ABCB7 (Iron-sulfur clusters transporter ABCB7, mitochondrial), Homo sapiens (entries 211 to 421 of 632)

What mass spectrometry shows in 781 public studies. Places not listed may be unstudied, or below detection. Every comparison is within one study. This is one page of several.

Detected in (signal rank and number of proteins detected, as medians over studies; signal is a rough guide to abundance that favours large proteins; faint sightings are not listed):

PLB-985 cells; rank 2400 of 5900 (1 study)
OMM2.3 cells; rank 1800 of 3300 (1 study)
nasal mucosa; rank 2000 of 4000 (1 study)
neural stem cells; rank 2900 of 8400 (2 studies, 2400 to 3400)
granulosa cells; rank 2300 of 5200 (2 studies, 2000 to 2700)
peripheral blood AML blasts; rank 2400 of 5500 (1 study)
COR-L24 cells; rank 3000 of 8500 (1 study)
NCI-H929 cells; rank 3000 of 8500 (1 study)
TEX cells; rank 2700 of 6800 (1 study)
midbrain organoids; rank 2600 of 6300 (1 study)
fibroblasts (Homo sapiens with Murine respirovirus); rank 2800 of 7300 (1 study)
iPSC-derived astrocytes (Homo sapiens with JC polyomavirus); rank 2800 of 7600 (1 study)
iPSC-derived neurons; rank 2700 of 6900 (5 studies, 2400 to 3200)
hESC-derived organoids; rank 2800 of 7200 (1 study)
kidney; rank 2100 of 4200 (4 studies, 2000 to 2500)
HSMM-C3 cells; rank 2100 of 4100 (1 study)
Huh7 cells; rank 2800 of 7400 (9 studies, middle half 2300 to 5100)
MelJuSo cells; rank 2700 of 6700 (1 study)
MOLT-4 cells; rank 2400 of 5600 (2 studies, 2100 to 2800)
U2OS cells; rank 2700 of 6600 (13 studies, middle half 2100 to 3200)
T-REx-293 cells; rank 2800 of 7100 (2 studies, 2300 to 3300)
Kasumi-1 cells; rank 2500 of 5900 (1 study)
liver; rank 2300 of 4800 (16 studies, middle half 1900 to 2500)
Mast97 cells; rank 3100 of 8700 (1 study)
iPSC-derived astrocytes; rank 2700 of 6800 (4 studies, 900 to 4300)
Panc 10.05 cells; rank 2500 of 5500 (1 study)
embryonic stem cells; rank 3000 of 8100 (4 studies, 2300 to 3600)
iPSC-derived neural cells; rank 3000 of 8300 (1 study)
foreskin fibroblasts; rank 3200 of 9000 (1 study)
peripheral blood mononuclear cells; rank 2600 of 6100 (4 studies, 1100 to 4000)
K562 cells; rank 2600 of 6200 (19 studies, middle half 2400 to 3500)
MDA-MB-231 cells; rank 2500 of 5600 (18 studies, middle half 2300 to 3500)
1BR3-hTERT cells; rank 2900 of 7400 (1 study)
differentiated neural progenitor cells; rank 2600 of 5900 (1 study)
neuroepithelial stem cells; rank 1900 of 3200 (1 study)
T2 cells; rank 2300 of 4700 (1 study)
AML blasts; rank 2600 of 5800 (2 studies, 2200 to 3000)
ML-2 cells; rank 2600 of 5800 (1 study)
lung adenocarcinoma cells; rank 2900 of 7100 (2 studies, 2300 to 3400)
MCF10A cells; rank 2900 of 7200 (5 studies, 2000 to 3200)
brain; rank 2400 of 5100 (3 studies, 1900 to 2600)
HUVEC; rank 2900 of 7500 (4 studies, 1200 to 3800)
T-ALL cells; rank 2900 of 7500 (1 study)
platelets; rank 2100 of 3800 (2 studies, 2000 to 2100)
H4 neuroglioma cells; rank 2000 of 3500 (1 study)
Burkitt lymphoma tumor; rank 2400 of 4900 (1 study)
A2780 cells; rank 2700 of 6300 (2 studies, 1500 to 3900)
perirhinal cortex; rank 2400 of 4900 (1 study)
cortical organoids; rank 2400 of 4900 (4 studies, 1900 to 3000)
PNT1A cells; rank 2500 of 5300 (1 study)
T24 cells; rank 3000 of 7700 (2 studies, 2700 to 3400)
VCaP cells; rank 2700 of 6300 (2 studies, 2600 to 2900)
HFFF2 cells (Homo sapiens with Human betaherpesvirus 5); rank 2900 of 6800 (1 study)
iPSC-derived endothelial cells; rank 2800 of 6700 (1 study)
microglia; rank 3000 of 7200 (1 study)
SKM-1 cells; rank 2700 of 6000 (1 study)
colon; rank 2600 of 5600 (2 studies, 1900 to 3300)
pericytes (Homo sapiens with Human immunodeficiency virus 1 with Severe acute respiratory syndrome coronavirus 2); rank 2800 of 6500 (1 study)
NCI-H2030 cells; rank 2800 of 6200 (1 study)
SK-OV-3 cells; rank 2400 of 4900 (2 studies, 1900 to 2900)
HFFF-TERT fibroblasts (Homo sapiens with Human betaherpesvirus 5); rank 2900 of 7000 (2 studies, 2700 to 3100)
iPSC-derived cardiomyocytes; rank 2800 of 6200 (5 studies, 1200 to 4200)
SK-N-BE(2) cells; rank 2800 of 6600 (2 studies, 2700 to 3000)
UM-UC-3 cells; rank 2500 of 5200 (1 study)
SEM cells; rank 3200 of 8100 (1 study)
induced pluripotent stem cells; rank 3100 of 7800 (13 studies, middle half 2500 to 3200)
macrophages; rank 2100 of 3600 (2 studies, 2000 to 2300)
THP-1 macrophages; rank 2700 of 5500 (5 studies, 2100 to 3500)
LX-2 cells; rank 3000 of 7300 (2 studies, 2900 to 3200)
bladder cancer cell lines; rank 2500 of 4900 (1 study)
HCCLM3 cells; rank 2700 of 5800 (1 study)
subcutaneous adipose tissue; rank 2500 of 4800 (2 studies, 1300 to 3600)
enteroids; rank 2900 of 6300 (1 study)
pericytes (Homo sapiens with Severe acute respiratory syndrome coronavirus 2); rank 2900 of 6500 (1 study)
HPAF-II cells; rank 2500 of 4900 (1 study)
MAST109 cells; rank 3400 of 8700 (1 study)
jejunal enteroids; rank 3000 of 6700 (1 study)
Huh1 cells; rank 2800 of 5900 (2 studies, 1900 to 3700)
organotypic epidermis; rank 3000 of 6700 (1 study)
jejunal mucosa; rank 2900 of 6400 (1 study)
MCF7 and T47D cells; rank 3100 of 7400 (1 study)
gingival fibroblasts (Homo sapiens with Human alphaherpesvirus 1); rank 2600 of 5200 (1 study)
RS4;11 cells; rank 2800 of 5800 (1 study)
SiHa cells (Homo sapiens with Human papillomavirus type 16); rank 2300 of 3900 (1 study)
SD-1 cells; rank 2800 of 5700 (1 study)
SET-2 cells; rank 2800 of 5900 (1 study)
Jurkat cells; rank 3200 of 7500 (9 studies, middle half 3000 to 3800)
patient-derived glioblastoma cells; rank 2300 of 4100 (1 study)
A549 cells; rank 3100 of 7200 (19 studies, middle half 2600 to 3800)
colorectal cancer organoids; rank 2900 of 6300 (2 studies, 1700 to 4100)
pancreatic neuroendocrine neoplasm; rank 3100 of 7000 (1 study)
AC16 cells; rank 3000 of 6500 (2 studies, 2600 to 3300)
fibroblasts (Homo sapiens with human cytomegalovirus); rank 3000 of 6600 (1 study)
diffuse intrinsic pontine glioma cells; rank 2100 of 3300 (1 study)
H4 cells; rank 2600 of 5100 (1 study)
nasal epithelium ALI culture (Homo sapiens with Severe acute respiratory syndrome coronavirus 2); rank 2400 of 4300 (1 study)
LNCaP cells; rank 2900 of 6300 (5 studies, 1400 to 3700)
HFF-1 cells (Homo sapiens with Human betaherpesvirus 5); rank 2600 of 5100 (1 study)
dentate gyrus; rank 2600 of 4900 (1 study)
UT-7 cells; rank 2800 of 5900 (1 study)
SH-SY5Y cells; rank 3300 of 8000 (10 studies, middle half 3100 to 3500)
HLE-B3 cells; rank 2500 of 4600 (1 study)
GAMG cells; rank 3100 of 7000 (2 studies)
lung; rank 3500 of 8800 (3 studies, 3300 to 4800)
HSC-6 cells; rank 2100 of 3200 (1 study)
HEK293 Flp-In cells; rank 3400 of 8400 (1 study)
MFM223 and MDA-MB-231 cells; rank 3100 of 6900 (1 study)
CD8+ CAR-T cells; rank 3000 of 6400 (1 study)
A375 cells; rank 3100 of 7000 (6 studies, 1100 to 4100)
Expi293F cells; rank 2200 of 3400 (1 study)
LS180 cells; rank 3900 of 11000 (1 study)
Calu-3 cells; rank 3200 of 7400 (2 studies, 3100 to 3400)
HMC3 cells; rank 3400 of 8100 (2 studies, 2900 to 3900)
HT-1080 cells; rank 3500 of 8500 (2 studies, 3400 to 3600)
EOL-1 cells; rank 2900 of 5900 (1 study)
nasal epithelium ALI culture; rank 2500 of 4300 (1 study)
pheochromocytoma cells; rank 2300 of 3600 (1 study)
HEL92.1.7 cells; rank 2900 of 5800 (1 study)
cerebral cortex; rank 2900 of 5600 (3 studies, 2200 to 3200)
Calu-3 cells (Homo sapiens with Severe acute respiratory syndrome coronavirus 2); rank 3300 of 7400 (3 studies, 2600 to 3400)
cancer cell lines; rank 3200 of 6900 (2 studies, 2300 to 4000)
MM.1S cells; rank 3200 of 6800 (3 studies, 2500 to 4100)
esophagus; rank 3000 of 5900 (2 studies, 2700 to 3200)
DLD-1 cells; rank 3600 of 8900 (3 studies, 2800 to 4500)
A549 cells (Homo sapiens with Human adenovirus C serotype 5); rank 2900 of 5600 (1 study)
KMS-34 cells; rank 2600 of 4700 (1 study)
olfactory mucosa; rank 2200 of 3300 (1 study)
WM239A cells; rank 3300 of 7200 (1 study)
MOLM-13 cells; rank 2900 of 5800 (3 studies, 2500 to 3000)
Caco-2 cells (Homo sapiens with Severe acute respiratory syndrome coronavirus 2); rank 2700 of 5100 (4 studies, 2600 to 3500)
iPSC-derived macrophages; rank 2600 of 4500 (4 studies, 2000 to 3300)
SK-N-BE(2) cells (Homo sapiens with Human alphaherpesvirus 3); rank 2900 of 5600 (1 study)
trophectoderm-like cells; rank 3600 of 8600 (1 study)
SW1990 cells; rank 3300 of 7000 (1 study)
LS174T cells; rank 3000 of 6000 (1 study)
PL-21 cells; rank 3000 of 5700 (1 study)
leukemic stem/progenitor cells; rank 3500 of 7800 (1 study)
monocyte-derived macrophages; rank 3000 of 5700 (6 studies, 2100 to 3700)
imBMEP-A cells; rank 2300 of 3500 (1 study)
pancreatic islets; rank 3300 of 6900 (1 study)
substantia nigra; rank 2800 of 5000 (2 studies, 2600 to 3000)
HCT116 cells; rank 3200 of 6700 (19 studies, middle half 2700 to 3700)
iPSC-derived cardiomyocyte differentiation culture; rank 2600 of 4400 (1 study)
143B cells; rank 2700 of 4500 (1 study)
OCI-AML5 cells; rank 3000 of 5900 (1 study)
CA1 region of hippocampus; rank 2900 of 5300 (1 study)
medulloblastoma; rank 3500 of 7700 (2 studies, 2800 to 4200)
peripheral blood leukocytes; rank 2500 of 4100 (1 study)
activated CD4+ T cells; rank 2300 of 3400 (1 study)
Huh7 cells (Homo sapiens with SARS coronavirus); rank 3200 of 6500 (1 study)
prostate cancer organoids; rank 3400 of 7100 (1 study)
U251 cells; rank 3200 of 6600 (2 studies, 2700 to 3800)
A549-hACE2 cells; rank 3300 of 6700 (1 study)
SIG-M5 cells; rank 3100 of 5800 (1 study)
SUM159PT cells; rank 3000 of 5600 (4 studies, 2100 to 3900)
MV4-11 cells; rank 3400 of 7000 (4 studies, 3100 to 3600)
HFF-1 cells; rank 3400 of 7200 (2 studies, 2900 to 3900)
patient-derived tumoroids; rank 3300 of 6600 (1 study)
mobilized peripheral blood CD34+ cells; rank 3700 of 8300 (1 study)
A549-hACE2 cells (Homo sapiens with Severe acute respiratory syndrome coronavirus 2); rank 3300 of 6700 (1 study)
trophoblast stem cells; rank 2900 of 5200 (2 studies, 2700 to 3200)
DKFZ-BT66 cells; rank 3100 of 5700 (1 study)
PANC-1 cells; rank 3400 of 7200 (4 studies, 2200 to 3700)
induced regulatory T cells; rank 2400 of 3500 (1 study)
fibroblasts; rank 3500 of 7300 (3 studies, 2700 to 3800)
skeletal muscle myotubes; rank 2400 of 3600 (1 study)
blastocyst; rank 3100 of 5800 (1 study)
ovarian clear cell carcinoma cells; rank 3200 of 6100 (1 study)
neural progenitor cells; rank 3300 of 6500 (4 studies, 1400 to 4000)
colon goblet cells; rank 3300 of 6800 (1 study)
temporal cortex; rank 2800 of 4800 (2 studies, 2700 to 3000)
blood neutrophils; rank 2600 of 4100 (2 studies, 2000 to 3200)
ERα-CALUX cells; rank 2800 of 4700 (1 study)
HaCaT cells; rank 3700 of 8400 (3 studies, 3100 to 4100)
JJN-3 cells; rank 3800 of 8400 (1 study)
Capan-2 cells; rank 2900 of 4900 (1 study)
K029A cells; rank 3300 of 6600 (1 study)
thyroid gland; rank 2600 of 4000 (1 study)
SU.86.86 cells; rank 3700 of 7900 (1 study)
HepG2 cells; rank 3600 of 7400 (14 studies, middle half 3100 to 3700)
skin; rank 2800 of 4700 (1 study)
KM12L4a cells; rank 3100 of 5600 (1 study)
pancreas; rank 3300 of 6300 (2 studies, 2600 to 4000)
CuFi-5 cells; rank 2500 of 3700 (1 study)
NCI-H1568 cells; rank 3500 of 7200 (1 study)
BT-549 cells; rank 3600 of 7200 (2 studies, 3300 to 3800)
DU145 cells; rank 3300 of 6200 (2 studies, 3200 to 3400)
rectal cancer; rank 2700 of 4000 (1 study)
keratinocytes; rank 2700 of 4000 (1 study)
urothelial tumor cells; rank 2600 of 3700 (1 study)
Ewing sarcoma xenograft tumors (Homo sapiens with Mus musculus); rank 3200 of 5600 (1 study)
NB4 cells; rank 3000 of 4900 (2 studies, 2600 to 3300)
U-87 MG cells; rank 3600 of 7400 (3 studies, 1600 to 4100)
neuroblastoma cells; rank 2600 of 3800 (1 study)
CD34+ hematopoietic stem/progenitor cells; rank 3500 of 7000 (1 study)
KG-1 cells; rank 3300 of 6000 (1 study)
C-28/I2 cells; rank 2600 of 3800 (1 study)
mature monocyte-derived dendritic cells; rank 2600 of 3800 (1 study)
SKOV3-IP1 cells; rank 3400 of 6300 (1 study)
synovial fibroblasts; rank 3300 of 6000 (1 study)
kidney tubular epithelial cells; rank 4100 of 9200 (1 study)
breast; rank 3600 of 7300 (1 study)
SCaBER cells; rank 3100 of 5400 (1 study)
monocyte-derived mature dendritic cells; rank 2700 of 3900 (1 study)
OCI-AML2 cells; rank 3300 of 6100 (1 study)
hippocampus; rank 3100 of 5300 (1 study)
articular chondrocytes; rank 3700 of 7200 (1 study)
brain organoids (Homo sapiens with Oropouche virus); rank 3100 of 5200 (1 study)
kidney tubules; rank 3000 of 5000 (1 study)
CD4+CCR6+ T cells; rank 3100 of 5000 (1 study)
SNU-387 cells; rank 3400 of 6300 (2 studies, 3000 to 3900)